Title: Arabidopsis thaliana Vacuolar protein sorting 55 (VPS55) family protein (At3g11530)

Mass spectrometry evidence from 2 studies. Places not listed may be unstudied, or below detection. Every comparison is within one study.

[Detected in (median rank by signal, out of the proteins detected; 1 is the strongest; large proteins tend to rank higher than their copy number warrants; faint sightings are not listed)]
- seed	no. 4500 of 7800 (1 study)

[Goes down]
- imbibed (48 h) vs after-ripened seeds, monosomal fraction, in seeds of Arabidopsis thaliana accession Cvi-0: 7.1× (n=3)
- Cvi-0 vs Col-0, imbibed seeds, monosomal fraction, in seeds of Arabidopsis thaliana accession Cvi-0 vs seeds of Arabidopsis thaliana accession Col-0: 2.4× (n=3)